== TG 18:1_18:1_18:1 ==

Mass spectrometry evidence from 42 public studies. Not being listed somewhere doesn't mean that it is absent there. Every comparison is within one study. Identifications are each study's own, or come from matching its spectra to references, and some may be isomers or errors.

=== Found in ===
liver (Mus musculus) [5 studies]
blood plasma (Homo sapiens) [4 studies]
left ventricle (Homo sapiens) [2 studies]
MIA PaCa-2 cells (Homo sapiens) [2 studies]
brain (Mus musculus) [2 studies]
ear skin (Mus musculus) [2 studies]
heart (Mus musculus) [2 studies]
blood serum (Mus musculus) [2 studies]
lung (Mus musculus) [2 studies]
right ventricle (Ovis aries) [2 studies]
Angus cells (Canis lupus familiaris) [1 study]
CML6M cells (Canis lupus familiaris) [1 study]
CMT12 cells (Canis lupus familiaris) [1 study]
CMT27 cells (Canis lupus familiaris) [1 study]
D17 cells (Canis lupus familiaris) [1 study]
Den-HSA cells (Canis lupus familiaris) [1 study]
Gracie cells (Canis lupus familiaris) [1 study]
Jones cells (Canis lupus familiaris) [1 study]
Moresco cells (Canis lupus familiaris) [1 study]
OSA8 cells (Canis lupus familiaris) [1 study]
Tyler1 cells (Canis lupus familiaris) [1 study]
skeletal muscle (Danio rerio) [1 study]
head (Drosophila melanogaster) [1 study]
whole body (Haemonchus contortus) [1 study]
HEK293 cells (Homo sapiens) [1 study]
CD4+ T cells (Homo sapiens) [1 study]
breast milk (Homo sapiens) [1 study]
blood serum (Homo sapiens) [1 study]
bone (Homo sapiens) [1 study]
superior frontal grey matter (Homo sapiens) [1 study]
superior frontal white matter (Homo sapiens) [1 study]
superior parietal grey matter (Homo sapiens) [1 study]
superior parietal white matter (Homo sapiens) [1 study]
A375 cells (Homo sapiens) [1 study]
HCT116 spheroids (Homo sapiens) [1 study]
HT-29 spheroids (Homo sapiens) [1 study]
PANC-1 cells (Homo sapiens) [1 study]
dorsolateral prefrontal cortex (Homo sapiens) [1 study]
adipocyte spheroids (Homo sapiens) [1 study]
skeletal muscle (Mus musculus) [1 study]
blood plasma (Mus musculus) [1 study]
gastroesophageal junction (Mus musculus) [1 study]
lung (Mus musculus with Mycobacterium tuberculosis) [1 study]
adipose tissue (Mus musculus) [1 study]
bone marrow myeloid cells (Mus musculus) [1 study]
mPDAC1 cells (Mus musculus) [1 study]
pancreatic cancer cells (Mus musculus) [1 study]
bone marrow-derived macrophages (Mus musculus) [1 study]
blood plasma (Rattus norvegicus) [1 study]
hippocampus (Rattus norvegicus) [1 study]
heart (Rattus norvegicus) [1 study]
kidney (Rattus norvegicus) [1 study]
lung (Rattus norvegicus) [1 study]
liver (Rattus norvegicus) [1 study]

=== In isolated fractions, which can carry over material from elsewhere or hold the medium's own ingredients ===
blood plasma, lipoprotein fractions (Mus musculus) [1 study]

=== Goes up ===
Alport syndrome vs healthy control [blood plasma of adult human donors]: 1.8x (n=20)
diabetic kidney disease vs healthy control [blood plasma of adult human donors]: 1.8x (n=15)
LPS plus IFNγ vs untreated [bone marrow-derived macrophages from mice]: 18x (n=4)
PFOA vs vehicle [liver of female humanized PPARa mice]: 2.4x (n=6)
PFOA vs vehicle [liver of male humanized PPARa mice]: 3.4x (n=5)
hepatocyte-specific Fitm2 knockout vs floxed control [liver of chow-fed mice]: 1.6x (n=5)
3 days after induction of differentiation vs preadipocytes [primary human subcutaneous white preadipocytes expanded in culture and differentiated into adipocytes]: 5.1x (n=3)

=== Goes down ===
swim training (4 weeks) vs non-swimming [blood plasma of adult male FVB/N mice]: 1.5x (n=6)
whole-body Gclc knockout vs wild type, both tamoxifen-treated [serum of adult mice]: 7.6x (n=4)
Spade vs wild type at 8 weeks [ear skin of mice at 8 weeks of age]: 1.6x (n=4)
Spade vs wild type at 10 weeks [ear skin of mice at 10 weeks of age]: 4.2x (n=3)
severe transverse aortic constriction vs sham surgery [hearts (ventricles) of adult male FVB/N mice]: 1.6x (n=5)
8 weeks of endurance training vs sedentary control [heart of adult male F344 rats]: 1.6x (n=5)
lipid-depleted vs lipid-replete serum, in TIFM [KrasG12D; Trp53-null mouse pancreatic ductal adenocarcinoma cells (mPDAC1) cultured in TIFM]: 8.6x (n=3)
lipid-depleted vs lipid-replete serum, in TIFM + arginine [KrasG12D; Trp53-null mouse pancreatic ductal adenocarcinoma cells (mPDAC1) cultured in TIFM supplemented with 1.149 mM arginine]: 2.8x (n=3)